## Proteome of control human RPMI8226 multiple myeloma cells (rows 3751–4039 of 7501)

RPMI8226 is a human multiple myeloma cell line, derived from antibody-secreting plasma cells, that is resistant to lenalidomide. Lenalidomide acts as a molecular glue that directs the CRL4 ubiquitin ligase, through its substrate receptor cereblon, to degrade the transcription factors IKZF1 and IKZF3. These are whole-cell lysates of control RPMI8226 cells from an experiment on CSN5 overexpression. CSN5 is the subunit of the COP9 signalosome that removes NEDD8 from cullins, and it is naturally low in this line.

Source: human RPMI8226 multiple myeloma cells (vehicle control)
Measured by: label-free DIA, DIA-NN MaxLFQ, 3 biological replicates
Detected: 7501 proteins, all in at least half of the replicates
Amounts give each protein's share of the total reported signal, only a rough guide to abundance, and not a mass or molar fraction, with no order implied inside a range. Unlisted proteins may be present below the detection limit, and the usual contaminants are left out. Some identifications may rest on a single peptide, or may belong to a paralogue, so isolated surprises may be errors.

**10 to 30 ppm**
ABCB10
ABCD3
ABHD3
ACOT8
ACSF2
ACTN1
ACTR10
AIDA
ALAD
ALG1
ALKBH2
ANAPC2
ANAPC5
ANKRD28
APOBEC3F
ARFGEF1
ARHGEF6
ARL6IP6
ARL8A
ARMC8
ASB6
ASDURF
ASF1B
ATG2B
ATP2B1
ATP2B2
ATP6V1D
AVEN
BAD
BBX
BCAP29
BCS1L
BET1
BID
BLOC1S3
BMP2K
BNIP2
BOD1L1
BSCL2
C15orf40
C19orf25
C1GALT1
CACTIN
CAPN7
CBLL1
CCDC17
CCNA2
CCZ1B/CCZ1
CD58
CDNF
CERS6
CERT1
CHCHD10
CHCHD5
CHCHD7
CHD2
CHEK2
CHML
CHMP3
CHP1
CKAP4
CLMN
CLN3
CNOT7
COG1
COG5
CREB1
CRIPT
CRTAP
CSNK1G2
CUL4A
DCAKD
DDA1
DDX19A/DDX25
DFFB
DHX57
DHX8
DIS3L
DIS3L2
DNAAF10
DSG2
DUSP23
ECSIT
EEF1AKMT1
ELMOD2
EMC6
EP300
EP400
EPC2
ETV6
FAM241A
FASTKD2
FASTKD5
FBXL8
FBXO7
FITM2
FNDC3B
FUCA2
GALNT6
GBF1
GBP2
GCC2
GCFC2
GIPC1
GLMN
GMPR2
GNL3L
GOSR1
GPATCH8
GPN1
GPX1
GRK6
GRPEL2
GSK3A
HAUS3
HDHD5
HLA-DQA1
HMCES
HSDL1
HSF1
HTRA2
IBA57
INTS11
INTS5
IRAK1
ISG20L2
ISY1
ITGB1
JAK1
JMJD6
JUP
KAT8
KDM5C
KIF23
KIF3A
KLHL36
LEMD2
LGALSL
MAVS
MCUR1
MED1
MED12
MED19
MED23
MGMT
Mgu
MITD1
MKRN2
MOCS2
MOSPD2
MPP1
MRPL34
MRPL55
MTCH1
MTMR2
NAAA
NABP2
NAGA
NARS2
NAV1
NBEAL2
NDUFAF5
NFIC
NLRP11
NME2P1
NOM1
NOP16
NR2C2AP
NR3C1
OARD1
OSBPL3
OXNAD1
PARP2
PCBD2
PCID2
PHC2
PHF23
PHKG2
PIAS4
PIGBOS1
PIP4K2C
PIP5K1A
PIR
PLA2G15
PLCB3
PLCG2
PLEKHA2
PLEKHF2
PLK1
PNPLA8
POLR2I
POLR3B
POLR3D
POLR3F
POLR3G
POM121C
PPHLN1
PPM1A
PPP2CB
PPP2R5C
PRC1
PRCP
PRKAR1B
PRPF39
QTRT2
RASA2
RBMS1
RELB
REPS1
RHOT1
RIDA
RIOK1
RIPK2
RMC1
RMND5A
RNF187
RNGTT
ROMO1
RPP25
RRM1
RSBN1L
RSF1
RSRC1
SAMD9L
SAP130
SCAF4
SDHC
SEC24B
SENP3
SFMBT1
SIRT2
SLC25A46
SLC5A6
SLC6A6
SMURF1
SPEN
STAM2
SUGP2
SUZ12
TATDN3
TBC1D5
TBCD
TBL1X
TDP1
TDP2
TK2
TM9SF1
TMEM209
TMEM230
TNIP1
TRABD
TRAPPC2L
TRMT61A
TSPYL1
TTC13
TTC5
TUBGCP6
TWF1
UBAC1
UBR2
UQCC3
URI1
USP8
VCPIP1
VPS16
VPS37B
VPS50
VPS52
WASHC5
WDHD1
WDR44
WDR45
WTAP
XIAP
YAF2
YIPF4
YTHDC2
YTHDF3
ZBP1
ZBTB33
ZC3H13
ZCCHC17
ZCCHC9
ZFAND6
ZFYVE1
ZMYM4
ZMYND8
ZNF281
ZNRF2